Tspan8 (Tetraspanin-8) in Mus musculus

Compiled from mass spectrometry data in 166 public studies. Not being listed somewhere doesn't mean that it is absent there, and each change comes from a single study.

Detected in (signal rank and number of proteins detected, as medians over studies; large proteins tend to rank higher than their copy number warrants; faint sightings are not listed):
- hepatoma cells | no. 85 of 8600 (1 study)
- pancreatic cancer cells | no. 82 of 7100 (1 study)
- pancreatic cancer organoids | no. 120 of 5100 (1 study)
- lung adenocarcinoma cells | no. 160 of 5500 (1 study)
- intestinal epithelial cells | no. 210 of 7300 (1 study)
- RIL-175 cells | no. 120 of 1900 (1 study)
- gastric epithelial cells | no. 180 of 4400 (1 study)
- small intestine epithelium | no. 170 of 4200 (2 studies, 170 to 180)
- feces | no. 77 of 560 (2 studies, 74 to 80)
- feces (Mus musculus with microbial community) | no. 43 of 170 (1 study)
- Hepa 1-6 cells | no. 280 of 6100 (2 studies, 200 to 370)
- colon epithelial cells | no. 310 of 5800 (4 studies, 180 to 700)
- intestinal organoids | no. 280 of 4600 (3 studies, 130 to 410)
- large intestine | no. 350 of 7300 (1 study)
- small intestine | no. 330 of 6000 (2 studies, 300 to 360)
- stomach | no. 380 of 7700 (3 studies, 290 to 870)
- jejunum | no. 320 of 4500 (4 studies, 110 to 700)
- colon epithelium (Mus musculus with Citrobacter rodentium) | no. 390 of 6300 (1 study)
- intestinal crypts | no. 360 of 3800 (2 studies, 57 to 660)
- lung | no. 440 of 5400 (20 studies, middle half 260 to 760)
- Paneth cells | no. 430 of 4600 (1 study)
- KPK cells | no. 380 of 3700 (1 study)
- cecal submucosal edema | no. 290 of 2100 (1 study)
- Paneth cells (Mus musculus with Salmonella enterica) | no. 440 of 4600 (1 study)
- colon crypt stem cells | no. 260 of 1600 (1 study)
- colon absorptive progenitor cells | no. 270 of 1600 (1 study)
- feces (microbial community with Mus musculus) | no. 160 of 530 (2 studies, 150 to 170)
- intestine | no. 570 of 6000 (4 studies, 420 to 2400)
- liver-recruited macrophages | no. 520 of 4600 (1 study)
- colon enterocytes | no. 310 of 1500 (1 study)
- iKras PDAC cells | no. 600 of 5100 (1 study)
- cecum | no. 550 of 4200 (1 study)
- colon secretory progenitor cells | no. 290 of 1100 (1 study)
- lung tumor-derived cells | no. 370 of 1800 (1 study)
- colon tuft cells | no. 250 of 830 (1 study)
- colonic mucus | no. 380 of 1500 (1 study)
- blastocyst | no. 700 of 4400 (3 studies, 340 to 2600)
- lung neutrophils | no. 660 of 3800 (1 study)
- AML12 cells | no. 710 of 4100 (3 studies, 390 to 790)
- colon | no. 630 of 3200 (11 studies, middle half 550 to 710)
- kidney tubules | no. 1000 of 6100 (2 studies, 780 to 1300)
- renal proximal tubule cells | no. 720 of 2000 (1 study)
- quadriceps muscle | no. 1000 of 4200 (2 studies, 980 to 1100)
- pancreatic islets | no. 1400 of 7200 (4 studies, 810 to 2100)
- circle of Willis | no. 1100 of 4000 (1 study)
- glomerular endothelial cells | no. 1100 of 4000 (1 study)
- saliva | no. 860 of 2200 (1 study)
- glomerulus | no. 1200 of 4200 (5 studies, 260 to 1500)
- prostate | no. 1000 of 3100 (2 studies, 930 to 1100)
- ileum | no. 1100 of 3600 (2 studies, 750 to 1500)
- glomeruli | no. 1900 of 9700 (1 study)
- kidney glomerulus | no. 1800 of 8800 (1 study)
- kidney | no. 1400 of 5200 (24 studies, middle half 960 to 2100)
- proximal colon | no. 1600 of 5900 (1 study)
- gastrocnemius muscle | no. 1300 of 3800 (4 studies, 740 to 1700)
- intestinal villus | no. 680 of 1000 (1 study)
- pulmonary artery smooth muscle cells | no. 1000 of 2200 (1 study)
- skeletal muscle | no. 1400 of 3300 (9 studies, middle half 1100 to 1600)
- dorsal root ganglion | no. 2100 of 7900 (3 studies, 1800 to 2500)
- small cell lung cancer cells | no. 1800 of 5700 (1 study)
- alveolar type 2 cells | no. 1500 of 3700 (1 study)
- bronchoalveolar lavage fluid | no. 1100 of 1900 (2 studies, 600 to 1500)
- rectus femoris muscle | no. 1300 of 2700 (1 study)
- urine | no. 1100 of 2000 (1 study)
- distal colon | no. 1900 of 6000 (1 study)
- KP-1 cells | no. 1600 of 3600 (1 study)
- submandibular gland | no. 1700 of 3900 (1 study)
- spleen | no. 2400 of 7800 (4 studies, 2200 to 4600)
- cecal contents (microbial community with Mus musculus) | no. 1200 of 1800 (1 study)
- tibialis anterior muscle | no. 1500 of 2800 (1 study)
- sciatic nerve | no. 2500 of 7000 (3 studies, 2300 to 2600)
- muscle | no. 1800 of 3500 (2 studies, 1400 to 2200)
- reticulocytes | no. 1400 of 2000 (1 study)
- podocytes | no. 1900 of 3500 (1 study)
- lung tumor | no. 2400 of 5000 (2 studies, 1600 to 3100)
- testis | no. 4200 of 8400 (1 study)
- bone marrow | no. 4000 of 7600 (2 studies, 3000 to 5100)
- mIMCD-3 cells | no. 3200 of 4700 (1 study)
- gonadal adipose tissue | no. 3900 of 6400 (1 study)
- liver | no. 4500 of 7400 (3 studies, 3800 to 5100)
- MutuDC cells | no. 4300 of 6400 (1 study)
- spinal cord | no. 4800 of 6900 (1 study)
- pancreas | no. 5200 of 7900 (1 study)

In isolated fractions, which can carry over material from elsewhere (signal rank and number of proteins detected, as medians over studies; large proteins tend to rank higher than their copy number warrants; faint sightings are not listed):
- lung, extracellular vesicles | no. 140 of 2600 (1 study)
- pancreatic cancer cells, cell surface | no. 84 of 590 (1 study)
- embryonic fibroblasts, cell surface | no. 130 of 570 (1 study)
- intestinal organoids, mitochondria | no. 340 of 2700 (1 study)
- 8661 pancreatic cancer cells, culture medium | no. 350 of 2600 (1 study)
- lung, insoluble fraction | no. 340 of 2000 (1 study)
- lung, soluble fraction | no. 340 of 1900 (1 study)
- iKras PDAC cells, OOPS organic phase | no. 700 of 2800 (1 study)

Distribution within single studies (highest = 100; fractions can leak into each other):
- glomerular endothelial cells 100, podocytes 40, mesangial cells 8
- kidney 100, liver 11, brain 9
- lung 100, kidney 6
- kidney 100, liver 20, brain 11
- stomach 100, large intestine 79, lung 67, small intestine 54, down to subcutaneous white adipose tissue 3
- sciatic nerve 100, dorsal root ganglion 84, dorsal spinal cord 66

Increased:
- trametinib plus nintedanib (3 days) vs untreated, in secreted proteins in concentrated culture supernatant of mouse 9091 pancreatic cancer cells: 6.2x (n=3)
- trametinib plus nintedanib (7 days) vs untreated, in secreted proteins in concentrated culture supernatant of mouse 9091 pancreatic cancer cells: 7.8x (n=3)
- quizartinib (24 h) vs untreated, in mouse Ba/F3 cells expressing FLT3-ITD with the insertion in the juxtamembrane domain: 1.5x (n=4)
- midostaurin (100 nM, 24 h) vs untreated, in subcellular fractions of mouse Ba/F3 cells expressing FLT3-ITD in the juxtamembrane domain: 3.1x (n=3)
- blastocyst vs full-grown oocyte, in blastocysts from C57BL/6J female x PWK/PhJ male mice, cultured in vitro from 8-cell embryos vs full-grown oocytes of C57BL/6J female mice: quantified only in Blastocyst (n=2)
- ZL0454 vs no inhibitor, both with poly I:C, in extracellular vesicles from bronchoalveolar lavage fluid of C57BL/6J mice: 3.8x (n=6)
- 4 weeks vs 1 week of age, in kidney of C57BL/6J mice: 2x (n=10)
- DEN-induced tumor vs saline-treated liver, in mitochondria isolated from liver of adult C3H/HeJ mice: 4x (n=8)
- DEN-induced tumor vs nontumor tissue of DEN-treated mice, in mitochondria isolated from liver of adult C3H/HeJ mice: 16x (n=9)
- hepatocyte Tsc1 knockout vs wild type, in livers of adult female mice after 24 h fasting: 1.7x (n=4)
- hepatocyte Tsc1 knockout with RagA GTP vs wild type, in livers of adult female mice after 24 h fasting: 6.6x (n=4)
- hepatocyte-specific Atg7 knockout vs control, in cytoplasmic fraction of livers from 3-month-old C57BL/6 mice: 12x
- hepatocyte Atg7 knockout with p62 S351A vs control, in cytoplasmic fraction of livers from 3-month-old C57BL/6 mice: 13x
- 14-week-old vs 4-week-old females, in sciatic nerve of C57BL/6J mice: 1.6x (n=3)
- cligosiban vs vehicle gel, both with imiquimod, in back skin of adult mice: 1.6x (n=6)

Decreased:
- voluntary wheel running vs sedentary, female mice at ZT4, in biceps femoris muscle of young mice: 1.7x (n=3)
- L-carnitine vs none, both under mTOR inhibitor for 2 days, in single pre-implantation mouse embryos: 1.7x (n=5)
- FOXO inhibitor vs none, both under mTOR inhibitor for 5 days, in single pre-implantation mouse embryos: 1.8x (n=4)
- adenine-induced chronic kidney disease vs control diet, both vehicle-treated, in tibial bone marrow of adult male C57BL/6JCrl mice: 1.5x (n=5)
- p62 T352A knock-in vs p62 wild type, both with hepatocyte Atg7 knockout, in cytoplasmic fraction of livers from 3-month-old C57BL/6 mice: 6.3x
- bleomycin vs saline, in Vcan heterozygous mice, in lung tissue of mice: 1.6x (n=3)
- bleomycin (21 days) vs PBS, in wild type, in lung of adult C57BL/6J mice: 1.5x (n=3)
- brigatinib vs DMSO, in mouse lung tumor-derived cells expressing Eml4-Alk variant 1: 3.5x (n=4)
- lorlatinib vs DMSO, in mouse lung tumor-derived cells expressing Eml4-Alk variant 1: 5x (n=4)
- BB94 vs DMSO, in conditioned medium of cultured pancreatic cancer cells derived from KPCP mouse tumors: 1.6x (n=3)
- voluntary wheel running vs sedentary, female mice at ZT16, in quadriceps muscle of young mice: 1.9x (n=3)
- Maea conditional knockout (Vav1-Cre) vs wild type, in sorted blood reticulocytes of mice: 1.8x (n=2)
- 4 weeks vs 1 week of age, in spleen of C57BL/6J mice: 2.3x (n=10)
- 8 weeks vs 4 weeks of age, in spleen of C57BL/6J mice: 1.6x (n=10)

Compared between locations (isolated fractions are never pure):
- cTECs vs mTECs, in Mus musculus: 2.3x lower (n=3)
- kidney vs brain, in Mus musculus: 10x higher (n=2)
- kidney vs brain, in Mus musculus: 8.9x higher (n=2)
- lung vs kidney, in Mus musculus: 14x higher (n=3)
- lung vs liver, ZT7, in Mus musculus nuclear extract: quantified only in Lung ZT7 (n=3)
- lung vs liver, ZT10, in Mus musculus nuclear extract: quantified only in Lung ZT10 (n=3)
- mesangial cells vs endothelial cells, in Mus musculus: 12x lower (n=5)
- podocytes vs endothelial cells, in Mus musculus: 2.5x lower (n=5)
- epithelial cell-enriched fraction vs whole jejunum tissue, in Mus musculus: 1.8x higher (n=9)